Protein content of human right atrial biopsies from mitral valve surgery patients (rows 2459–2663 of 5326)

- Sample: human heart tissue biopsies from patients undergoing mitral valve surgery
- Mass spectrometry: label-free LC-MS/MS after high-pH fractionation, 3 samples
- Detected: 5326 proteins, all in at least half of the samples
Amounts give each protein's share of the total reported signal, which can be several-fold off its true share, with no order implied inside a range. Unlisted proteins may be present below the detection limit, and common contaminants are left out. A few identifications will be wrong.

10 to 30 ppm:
- ABCB8 [Q9NUT2]
- ABI1 [Q8IZP0]
- ABRACL [Q9P1F3]
- ACIN1 [Q9UKV3]
- ADO [Q96SZ5]
- AFDN [P55196]
- AGO3 [Q9H9G7]
- AIDA [Q96BJ3]
- AKAP13 [Q12802]
- ALDH1A3 [P47895]
- ALPK3 [Q96L96]
- ANKMY2 [Q8IV38]
- ANP32E [Q9BTT0]
- APOL2 [Q9BQE5]
- ARF6 [P62330]
- ARFIP1 [P53367]
- ARPIN [Q7Z6K5]
- ATG3 [Q9NT62]
- ATL2 [Q8NHH9]
- ATP6V1D [Q9Y5K8]
- ATP8A2 [Q9NTI2]
- BTF3L4 [Q96K17]
- C2orf49 [Q9BVC5]
- CALB2 [P22676]
- CCDC6 [Q16204]
- CD2AP [Q9Y5K6]
- CDK5RAP3 [Q96JB5]
- CELF2 [ENSP00000443926]
- CHID1 [Q9BWS9]
- CHMP2B [Q9UQN3]
- CHORDC1 [Q9UHD1]
- CLEC14A [Q86T13]
- CLPX [O76031]
- CNN2 [Q99439]
- CNRIP1 [Q96F85]
- COMMD1 [Q8N668]
- COMMD9 [Q9P000]
- COPE [O14579]
- CORO6 [Q6QEF8]
- CPSF6 [Q16630]
- CSNK2B [P67870]
- CSTF2 [P33240]
- CUL2 [ENSP00000444856]
- DCAF6 [Q58WW2]
- DCUN1D1 [Q96GG9]
- DDX46 [ENSP00000416534]
- DEK [ENSP00000380414]
- DIP2C [Q9Y2E4]
- DNAJA1 [P31689]
- DPT [Q07507]
- EEFSEC [P57772]
- EHBP1L1 [Q8N3D4]
- EIF3J [O75822]
- EMC2 [Q15006]
- EOGT [Q5NDL2]
- EPB41L1 [Q9H4G0]
- EPM2AIP1 [Q7L775]
- EXOC5 [O00471]
- EXOC6B [Q9Y2D4]
- FARP1 [ENSP00000471242]
- FARS2 [O95363]
- FBLIM1 [Q8WUP2]
- FBXW2 [Q9UKT8]
- FGF1 [P05230]
- FGF12 [P61328]
- FN3KRP [Q9HA64]
- FNTA [P49354]
- FUS [P35637]
- FXR2 [P51116]
- GABARAPL2 [P60520]
- GATB [O75879]
- GFER [P55789]
- GMDS [O60547]
- GNA13 [Q14344]
- GNG2 [P59768]
- GNL3 [Q9BVP2]
- GOLIM4 [O00461]
- GPHN [Q9NQX3]
- GSTZ1 [ENSP00000216465]
- GTF2I [P78347]
- GUF1 [Q8N442]
- HABP2 [Q14520]
- HCLS1 [P14317]
- HEXA [P06865]
- HIGD1A [Q9Y241]
- HMGN4 [O00479]
- HSBP1 [O75506]
- HSCB [Q8IWL3]
- HYI [ENSP00000361502]
- IGBP1 [P78318]
- INPPL1 [O15357]
- ITGB5 [P18084]
- KPNA3 [O00505]
- L1CAM [P32004]
- LARP1 [Q6PKG0]
- LBP [P18428]
- LIPE [Q05469]
- LRRC17 [Q8N6Y2]
- LRRFIP2 [Q9Y608]
- MAGOHB [Q96A72]
- MAN2C1 [Q9NTJ4]
- MAP2K4 [P45985]
- MAVS [Q7Z434]
- MCUR1 [Q96AQ8]
- MEMO1 [Q9Y316]
- MESD [Q14696]
- MICALL1 [Q8N3F8]
- MPV17 [P39210]
- MRAS [O14807]
- MRPL16 [Q9NX20]
- MRPL2 [Q5T653]
- MRPL20 [Q9BYC9]
- MRPL21 [Q7Z2W9]
- MRPL41 [Q8IXM3]
- MRPS30 [Q9NP92]
- MT1X [P80297]
- MTMR9 [Q96QG7]
- NAA10 [P41227]
- NCLN [Q969V3]
- NDUFAF3 [Q9BU61]
- NDUFB2 [O95178]
- NFKB1 [P19838]
- NPY [P01303]
- NSDHL [Q15738]
- NUBP2 [Q9Y5Y2]
- NUDT14 [O95848]
- NUDT6 [P53370]
- P4HA1 [P13674]
- P4HA2 [O15460]
- PACS2 [Q86VP3]
- PCNA [P12004]
- PDCD10 [Q9BUL8]
- PERM1 [Q5SV97]
- PGAM5 [Q96HS1]
- PKIG [Q9Y2B9]
- PNMA2 [Q9UL42]
- POLDIP2 [Q9Y2S7]
- POPDC1 [Q8NE79]
- PPFIBP1 [Q86W92]
- PPP1R3A [Q16821]
- PPP2CA [P67775]
- PPP2R5A [Q15172]
- PPP6C [O00743]
- PRKCD [Q05655]
- PROM1 [O43490]
- PSPC1 [Q8WXF1]
- PTRH2 [Q9Y3E5]
- PURB [Q96QR8]
- PVR [ENSP00000402060]
- QNG1 [Q5T6V5]
- RAB3GAP2 [Q9H2M9]
- RAB5A [P20339]
- RABGAP1 [Q9Y3P9]
- RANBP3 [Q9H6Z4]
- RBKS [Q9H477]
- RBM38/RBM24 [Q9H0Z9]
- RCSD1 [Q6JBY9]
- RELA [Q04206]
- RHOT2 [Q8IXI1]
- RPRD1B [Q9NQG5]
- RPS26 [P62854]
- RTN3 [O95197]
- SAR1B [Q9Y6B6]
- SARS2 [Q9NP81]
- SCLY [Q96I15]
- SDHAF4 [Q5VUM1]
- SEC24B [O95487]
- SELENOW [P63302]
- SIRT2 [Q8IXJ6]
- SKIC2 [Q15477]
- SKIC3 [Q6PGP7]
- SKIC8 [Q9GZS3]
- SLC25A25 [Q6KCM7]
- SLC2A4 [P14672]
- SMARCC2 [Q8TAQ2]
- SNRPA [P09012]
- SNRPA1 [P09661]
- SORBS3 [O60504]
- SRSF4 [Q08170]
- TARS3 [A2RTX5]
- TBCEL [Q5QJ74]
- TBRG4 [Q969Z0]
- TECRL [Q5HYJ1]
- THTPA [Q9BU02]
- THUMPD1 [Q9NXG2]
- THYN1 [Q9P016]
- TMEM65 [Q6PI78]
- TMOD2 [Q9NZR1]
- TMX3 [Q96JJ7]
- TMX4 [Q9H1E5]
- TOMM22 [Q9NS69]
- TRA2B [P62995]
- TRAPPC6B [Q86SZ2]
- U2AF2 [P26368]
- UBAC1 [Q9BSL1]
- UBE2D3 [P61077]
- UBL4A [P11441]
- UFM1 [P61960]
- UFSP2 [Q9NUQ7]
- UROD [P06132]
- USP10 [Q14694]
- USP9X [Q93008]
- VAT1L [Q9HCJ6]
- WDR44 [Q5JSH3]
- WDR77 [Q9BQA1]